Danio rerio Mitochondrial proton/calcium exchanger protein (letm1)

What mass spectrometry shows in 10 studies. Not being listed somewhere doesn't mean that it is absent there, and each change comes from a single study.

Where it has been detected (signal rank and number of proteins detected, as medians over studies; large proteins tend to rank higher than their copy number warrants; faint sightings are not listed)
  sperm; no. 180 of 4700 (1 study)
  retina; no. 190 of 1300 (1 study)
  ventricle; no. 510 of 5000 (1 study)
  atrium; no. 750 of 5300 (1 study)
  testis; no. 590 of 1100 (1 study)
  gastrointestinal tract; no. 820 of 1700 (1 study)
  eye; no. 1100 of 2700 (1 study)
  PAC2 cells; no. 1700 of 6400 (1 study)
  heart; no. 750 of 1200 (1 study)
  liver; no. 2200 of 5200 (1 study)
  larva; no. 3400 of 6000 (1 study)

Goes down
  whole eyes of adult zebrafish | bbs1 knockout vs wild type | 5.8× (n=4)